Title: Mus musculus Gba2 Non-lysosomal glucosylceramidase [Q69ZF3]

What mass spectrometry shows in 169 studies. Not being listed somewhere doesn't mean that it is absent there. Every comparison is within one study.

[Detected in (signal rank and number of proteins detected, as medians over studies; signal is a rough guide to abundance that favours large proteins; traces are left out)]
- visceral adipose tissue  no. 1100 of 8700 (1 study)
- subcutaneous adipose tissue  no. 1100 of 8700 (1 study)
- fetal liver HSPCs  no. 1100 of 3300 (1 study)
- thalamus  no. 2100 of 8800 (1 study)
- cerebral cortex  no. 2100 of 6900 (6 studies, 1500 to 4700)
- MIN6 cells  no. 2500 of 8300 (1 study)
- midbrain  no. 2000 of 5100 (1 study)
- IMG microglial cells  no. 2600 of 8100 (1 study)
- mini-oocytes  no. 2400 of 6000 (1 study)
- cortex  no. 2500 of 6700 (1 study)
- prefrontal cortex  no. 2500 of 6200 (3 studies, 2400 to 3000)
- nucleus accumbens  no. 2400 of 5400 (1 study)
- naive CD4+ T cells  no. 2200 of 4500 (1 study)
- brown adipose tissue  no. 2700 of 6600 (2 studies, 1700 to 3700)
- striatum  no. 2800 of 6700 (4 studies, 1900 to 3600)
- brain  no. 2700 of 6000 (26 studies, middle half 2400 to 3400)
- retina  no. 2800 of 6100 (5 studies, 1700 to 3900)
- spinal cord  no. 2600 of 5400 (2 studies, 2200 to 3000)
- liver-recruited macrophages  no. 2500 of 4600 (1 study)
- liver endothelial cells  no. 2400 of 4100 (1 study)
- hippocampus  no. 2600 of 5000 (23 studies, middle half 2100 to 3000)
- dentate gyrus  no. 2600 of 4700 (1 study)
- neural retina  no. 3000 of 6200 (2 studies, 2600 to 3400)
- blood myeloid cells  no. 3000 of 6000 (1 study)
- ventral tegmental area  no. 2200 of 3200 (1 study)
- corpus callosum  no. 2800 of 5100 (2 studies, 2700 to 3000)
- cerebellum  no. 3300 of 6900 (3 studies, 2200 to 4100)
- testis  no. 3200 of 6600 (6 studies, 1600 to 4400)
- activated CD4+ T cells  no. 2800 of 4800 (1 study)
- bone marrow-derived macrophages  no. 3600 of 8000 (2 studies, 3600 to 3700)
- astrocytes  no. 3200 of 6200 (1 study)
- bone marrow neutrophils  no. 2700 of 4200 (1 study)
- γδT17 cells  no. 3200 of 6100 (1 study)
- blood basophils  no. 2500 of 3700 (1 study)
- embryo head  no. 3600 of 7400 (1 study)
- dorsal root ganglion  no. 3700 of 7900 (3 studies, 2400 to 4400)
- lung neutrophils  no. 2700 of 4200 (1 study)
- cortical neurons (Mus musculus with West Nile virus)  no. 2900 of 4800 (1 study)
- cardiomyocytes  no. 3200 of 5500 (1 study)
- hypothalamus  no. 3500 of 6700 (4 studies, 2500 to 4600)
- N9 microglia  no. 3500 of 6300 (1 study)
- hippocampal neurons  no. 3800 of 7300 (2 studies, 3500 to 4200)
- liver  no. 3900 of 7400 (13 studies, middle half 3300 to 4600)
- Th2 cells  no. 3800 of 7200 (1 study)
- spleen B cells  no. 3500 of 5900 (2 studies, 3200 to 3800)
- spleen  no. 4200 of 8300 (5 studies, 1000 to 5400)
- brain endothelial cells  no. 3700 of 6400 (2 studies, 3000 to 4400)
- cortical neurons  no. 3800 of 6500 (4 studies, 2500 to 4000)
- primary neurons  no. 4500 of 9200 (1 study)
- liver sinusoidal endothelial cells  no. 3800 of 6500 (1 study)
- NSC-34 cells  no. 3700 of 6300 (1 study)
- splenic red pulp macrophages  no. 3800 of 6400 (1 study)
- colon epithelium (Mus musculus with Citrobacter rodentium)  no. 3800 of 6300 (1 study)
- sciatic nerve  no. 4000 of 6800 (2 studies, 3800 to 4200)
- cortical astrocytes  no. 4000 of 6500 (1 study)
- heart  no. 3900 of 6200 (2 studies, 3700 to 4100)
- B cells  no. 4200 of 6800 (2 studies, 3400 to 5000)
- peritoneal macrophages  no. 4300 of 6800 (1 study)
- glomeruli  no. 5200 of 9700 (1 study)
- thymus  no. 4700 of 8000 (1 study)
- CD8 T cells  no. 4400 of 6700 (4 studies, 4000 to 4600)
- hepatocytes  no. 4700 of 7700 (2 studies, 4600 to 4700)
- microglia  no. 5100 of 8500 (2 studies, 5000 to 5100)
- cytotoxic T cells  no. 4500 of 6800 (2 studies)
- CD4+ T cells  no. 4600 of 7100 (3 studies, 4300 to 5300)
- pancreatic islets  no. 5100 of 8400 (3 studies, 4100 to 5300)
- colon epithelial cells  no. 4900 of 7700 (1 study)
- thoracic aorta  no. 5000 of 7900 (1 study)
- BV-2 cells  no. 5100 of 8100 (1 study)
- spinal cord macrophages  no. 5200 of 8400 (1 study)
- lung  no. 5800 of 9700 (1 study)
- T cells  no. 5100 of 7400 (1 study)
- kidney  no. 5500 of 8200 (2 studies, 3700 to 7200)

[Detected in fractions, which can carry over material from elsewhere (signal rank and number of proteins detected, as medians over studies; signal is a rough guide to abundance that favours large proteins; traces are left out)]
- brain, membranes  no. 1100 of 3900 (1 study)
- hippocampus, cytosol  no. 1800 of 7800 (1 study)
- cerebral cortex, synaptoneurosomes  no. 2100 of 8600 (1 study)
- cerebral cortex, synaptosomes  no. 2000 of 8100 (1 study)
- cerebral cortex, cytosol  no. 2100 of 8200 (1 study)
- hippocampus, synaptosomes  no. 2200 of 8100 (1 study)

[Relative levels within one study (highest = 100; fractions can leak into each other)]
- brain 100, liver 60, kidney 39
- brain 100, liver 52, kidney 30
- dorsal spinal cord 100, sciatic nerve 49, dorsal root ganglion 41, paw skin 37

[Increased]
- cultured mouse keratinocytes co-cultured with dermal fibroblasts; Foxn1 overexpression vs GFP control, both in hypoxia: 1.6-fold
- liver of male C57BL/6 mice; NPLC0393 vs no NPLC0393, both with CCl4: 1.5-fold (n=3)
- cytoplasmic fraction of livers from 3-month-old C57BL/6 mice; p62 T352A knock-in vs p62 wild type, both with hepatocyte Atg7 knockout: 2.1-fold
- oocyte-like cells (mini-oocytes) induced in culture from mouse embryonic stem cells vs fully grown oocytes collected from ovaries of mice; 4F mini-oocytes (day 21) vs in vivo fully grown oocytes: 4-fold (n=3)
- oocyte-like cells (mini-oocytes) induced in culture from mouse embryonic stem cells vs fully grown oocytes collected from ovaries of mice; 8F mini-oocytes (day 21) vs in vivo fully grown oocytes: 4.4-fold (n=3)
- oocytes isolated from mouse ovaries; postnatal day 5 vs day 2: 3.8-fold (n=6)
- right ventricle of mice; Pkp2 conditional knockout vs control: 1.3-fold (n=5)
- back skin of adult mice; imiquimod with vehicle gel vs vehicle gel only: 2.1-fold (n=6)
- sorted male germ cells from mouse testis; zygotene vs leptotene spermatocytes: quantified only in Zygotene (n=3)

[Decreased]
- primary B cells from mouse lymph nodes, activated in culture; LPS + IL-4 stimulation vs naive: 2.4-fold (n=3)
- primary B cells from mouse lymph nodes; activated vs naive: 2.7-fold (n=3)
- CD19+ B cells sorted from lymph nodes of adult C57BL/6 mice; LPS and IL-4 (24 h) vs naive: 1.9-fold (n=3)
- B cells purified from lymph nodes of adult C57BL/6 mice; anti-CD40 (40 h) vs naive: 2.5-fold (n=3)
- B cells purified from lymph nodes of adult C57BL/6 mice; anti-CD40 + IL-4 (40 h) vs naive: 3-fold (n=3)
- B cells purified from lymph nodes of adult C57BL/6 mice; anti-IgM (40 h) vs naive: 3.5-fold (n=3)
- B cells purified from lymph nodes of adult C57BL/6 mice; anti-IgM + anti-CD40 (40 h) vs naive: 3.5-fold (n=3); this study has 2 more such comparisons
- CD8+ T cells from wild-type mice; CD3/CD28 stimulation for 48 h vs not stimulated, Foxk1 knockout: 1.5-fold (n=4)
- EpCAM+ colonic epithelial cells sorted from distal colon of C57BL/6 mice; wild-type C. rodentium-attached cells (6 dpi) vs uninfected: 1.8-fold (n=3)
- EpCAM+ colonic epithelial cells sorted from distal colon of C57BL/6 mice; CRM12 C. rodentium-attached cells (6 dpi) vs uninfected: 1.7-fold (n=3)
- intestinal epithelial cells isolated from the colon of mice; wild-type Citrobacter rodentium infection vs uninfected: 1.4-fold (n=2)
- kidney of C57BL/6J mice; 4 weeks vs 1 week of age: 1.6-fold (n=10)
- liver of male C57BL/6 mice; CCl4 vs olive oil control: 1.7-fold (n=3)
- oocytes isolated from mouse ovaries; postnatal day 15 vs day 10: 1.7-fold (n=6)

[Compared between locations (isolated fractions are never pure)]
- Mus musculus; isolated brain endothelial cells vs full brain tissue: 1.8-fold lower (n=4)
- Mus musculus; dorsal spinal cord vs dorsal root ganglia: 2.4-fold higher (n=6)
- Mus musculus; kidney vs brain: 2.6-fold lower (n=2)
- Mus musculus; kidney vs brain: 3.3-fold lower (n=2)
- Mus musculus; liver vs brain: 1.7-fold lower (n=2)
- Mus musculus; liver vs brain: 1.9-fold lower (n=2)

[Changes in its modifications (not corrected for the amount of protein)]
- S893 phosphorylation (Q69ZF3): liver of mice; long-acting glucagon analogue vs vehicle, chow diet: 2-fold lower (n=4)